# Mus musculus Rint1, RAD50-interacting protein 1

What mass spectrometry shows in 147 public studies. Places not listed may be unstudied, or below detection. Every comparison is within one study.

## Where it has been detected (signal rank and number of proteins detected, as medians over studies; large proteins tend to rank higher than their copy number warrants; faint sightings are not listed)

- nucleus accumbens — #980 of 5400 (1 study)
- lacrimal gland — #580 of 1500 (1 study)
- pancreatic islets — #2000 of 7200 (4 studies, 1400 to 3300)
- MH22a cells — #1900 of 6300 (1 study)
- colon epithelium (Mus musculus with Citrobacter rodentium) — #2100 of 6300 (1 study)
- B16 cells — #2000 of 5600 (1 study)
- KP-1 cells — #1800 of 3600 (1 study)
- B16-F10 cells — #2500 of 7400 (1 study)
- spinal cord macrophages — #2700 of 8400 (1 study)
- fibroblasts — #2700 of 7900 (1 study)
- pancreas — #2600 of 7400 (2 studies, 2500 to 2800)
- full-grown oocytes — #2000 of 4200 (1 study)
- mini-oocytes — #2500 of 6000 (1 study)
- gastric epithelial cells — #2100 of 4400 (1 study)
- KPK cells — #2100 of 3700 (1 study)
- LLC cells — #2600 of 5500 (1 study)
- Paneth cells (Mus musculus with Salmonella enterica) — #2400 of 4600 (1 study)
- submandibular gland — #2200 of 3900 (1 study)
- colon epithelial cells — #3000 of 6800 (3 studies, 2300 to 4100)
- dorsal root ganglion — #3300 of 7900 (3 studies, 3000 to 4500)
- NSC-34 cells — #3000 of 6300 (1 study)
- Paneth cells — #2600 of 4600 (1 study)
- MIN6 cells — #3500 of 8300 (1 study)
- lymph node T cells — #3200 of 7000 (1 study)
- primary neurons — #3700 of 9200 (1 study)
- CD8+ T cells — #3400 of 7200 (4 studies, 3300 to 4700)
- bone marrow-derived macrophages — #3400 of 7000 (2 studies, 2800 to 3900)
- sublingual gland — #2500 of 3900 (1 study)
- MII oocytes — #3000 of 5200 (2 studies, 2400 to 3600)
- hepatocytes — #3500 of 7100 (2 studies, 3300 to 3600)
- round spermatids — #3500 of 7000 (1 study)
- Th17 cells — #3300 of 6000 (1 study)
- heart left ventricle — #3100 of 5100 (2 studies, 2800 to 3300)
- Th2 cells — #3700 of 7200 (1 study)
- thalamus — #4100 of 8800 (1 study)
- testis — #3900 of 7800 (4 studies, 3400 to 4900)
- brown adipose tissue — #3600 of 6600 (2 studies, 2600 to 4600)
- gonadal white adipocytes — #3900 of 7600 (1 study)
- pericytes — #3200 of 5000 (1 study)
- N9 microglia — #3600 of 6300 (1 study)
- forebrain — #4000 of 7600 (1 study)
- immortalized bone marrow-derived macrophages — #3200 of 4900 (1 study)
- kidney tubules — #3700 of 6600 (1 study)
- embryo head — #4000 of 7400 (1 study)
- liver — #3700 of 6500 (22 studies, middle half 3200 to 4100)
- cortical astrocytes — #3700 of 6500 (1 study)
- subcutaneous adipose tissue — #4300 of 8700 (1 study)
- thoracic aorta — #4100 of 7900 (1 study)
- marginal zone B cells — #3300 of 4900 (1 study)
- splenic marginal zone B cells — #3300 of 4900 (1 study)
- cortical neurons (Mus musculus with West Nile virus) — #3300 of 4800 (1 study)
- embryonic fibroblasts — #4000 of 6900 (10 studies, middle half 3700 to 4400)
- ML-1 cells — #4000 of 7000 (1 study)
- B cells — #4100 of 7200 (2 studies, 3400 to 4800)
- colon — #4700 of 9400 (2 studies, 4500 to 4900)
- γδT17 cells — #3800 of 6100 (1 study)
- calvarial osteoblasts — #3400 of 4800 (1 study)
- Neuro-2a cells — #4100 of 7200 (2 studies, 3700 to 4600)
- visceral adipose tissue — #4500 of 8700 (1 study)
- striatum — #4400 of 8300 (2 studies, 4100 to 4800)
- microglia — #4500 of 8500 (2 studies, 2800 to 6200)
- cytotoxic T cells — #3800 of 6000 (1 study)
- intestinal epithelial cells — #4200 of 7300 (1 study)
- hippocampus — #4100 of 6800 (1 study)
- lung fibroblasts — #4200 of 7100 (1 study)
- T cells — #4500 of 7400 (1 study)
- blood progenitor cells — #4700 of 8300 (1 study)
- IMG microglial cells — #4700 of 8100 (1 study)
- cortex — #4200 of 6700 (1 study)
- glomeruli — #5100 of 9700 (1 study)
- stomach — #4500 of 7400 (2 studies, 4400 to 4500)
- lung — #4700 of 8000 (4 studies, 4400 to 5100)
- subcutaneous white adipose tissue — #4300 of 6900 (2 studies, 3800 to 4900)
- NIH-3T3 cells — #4400 of 6800 (1 study)
- spermatocytes — #4400 of 7000 (1 study)
- tenocytes — #4200 of 6200 (1 study)
- brain — #4700 of 7600 (7 studies, 4000 to 6200)
- podocytes — #4600 of 7400 (1 study)
- paw skin — #4500 of 6900 (2 studies)
- kidney — #5100 of 8700 (2 studies, 4700 to 5500)
- MutuDC cells — #4400 of 6400 (1 study)
- gonadal adipose tissue — #4400 of 6400 (1 study)
- spleen — #5100 of 8600 (2 studies, 4900 to 5400)
- retina — #4800 of 7300 (1 study)
- cerebral cortex — #5300 of 8600 (1 study)
- CD4+ T cells — #4900 of 7100 (3 studies, 4400 to 5300)
- somites — #5000 of 7500 (1 study)
- brain endothelial cells — #5000 of 7200 (1 study)
- anterior presomitic mesoderm — #5200 of 7500 (1 study)
- ovary — #5400 of 7900 (1 study)
- BV-2 cells — #5500 of 8100 (1 study)

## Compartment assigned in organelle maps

- endoplasmic reticulum and golgi apparatus — E14TG2a cells
- endoplasmic reticulum — cortical neurons

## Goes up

- anti-CD40 + IL-4 (40 h) vs naive — B cells purified from lymph nodes of adult C57BL/6 mice — 3.5x (n=3)
- anti-IgM + anti-CD40 + IL-4 (40 h) vs naive — B cells purified from lymph nodes of adult C57BL/6 mice — 2x (n=3)
- anti-IgM + IL-4 (40 h) vs naive — B cells purified from lymph nodes of adult C57BL/6 mice — 3.2x (n=3)
- mTOR inhibitor (5 days) vs normal E4.5 — single pre-implantation mouse embryos — 3.8x (n=4)
- wild-type C. rodentium-attached cells (6 dpi) vs uninfected — EpCAM+ colonic epithelial cells sorted from distal colon of C57BL/6 mice — 1.3x (n=3)
- CRM12 C. rodentium-attached cells (6 dpi) vs uninfected — EpCAM+ colonic epithelial cells sorted from distal colon of C57BL/6 mice — 1.3x (n=3)
- Usp30 knockout vs wild type, both restimulated with anti-CD3 for 4.5 h — in vitro activated cytotoxic T lymphocytes from mouse, maintained in IL-2 — 1.5x (n=4)
- muscle-specific Taz knockout vs wild type, both on high-fat control diet — gastrocnemius muscle of adult male mice — 1.7x (n=5)
- heterozygous Chchd10 mutant knock-in vs wild type — heart tissue of mice — 1.3x (n=4)
- Rbm20-R636Q homozygous (DCM) vs wild type, both given PBS — hearts of mice — 1.4x (n=4)
- Rbm20 P635L knock-in vs wild type — NP-40 soluble fraction of left ventricles of 14-17 week old mice — 1.5x (n=6)
- Rbm20 R636Q knock-in vs wild type — NP-40 soluble fraction of left ventricles of 14-17 week old mice — 1.8x (n=6)
- Slc33a1 knockout with empty vector vs Slc33a1 cDNA add-back — Slc33a1 knockout KPK mouse lung cancer cells — 1.4x (n=3)
- hepatocyte-specific Atg7 knockout vs control — cytoplasmic fraction of livers from 3-month-old C57BL/6 mice — 2.7x
- high-fat diet vs normal chow diet — liver of mice — 1.5x (n=8)

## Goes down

- blastocyst vs full-grown oocyte — blastocysts from C57BL/6J female x PWK/PhJ male mice, cultured in vitro from 8-cell embryos vs full-grown oocytes of C57BL/6J female mice — 2.3x (n=2)
- medium from Atg7 knockout adipocytes vs medium from wild type adipocytes, both on high-fat diet — medium conditioned for 24 h by gonadal white adipose tissue adipocytes from high-fat-diet-fed mice — 1.8x (n=4)
- 4 weeks vs 1 week of age — kidney of C57BL/6J mice — 1.5x (n=10)
- round spermatids vs late diplotene spermatocytes — sorted male germ cells from mouse testis — 1.7x (n=3)

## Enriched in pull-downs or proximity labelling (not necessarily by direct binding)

- astrocyte TurboID pull-down vs tdTomato control pull-down, both PBS-injected — streptavidin pull-downs of biotinylated proteins from cortex of adult mice with astrocyte-specific AAV expression — 5.4x (n=3)

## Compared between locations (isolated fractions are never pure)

- liver vs brain — Mus musculus — 1.4x higher (n=2)
- exosomes vs parental cell lysate — Mus musculus T-cell blasts — quantified only in CD4 exosomes (n=3)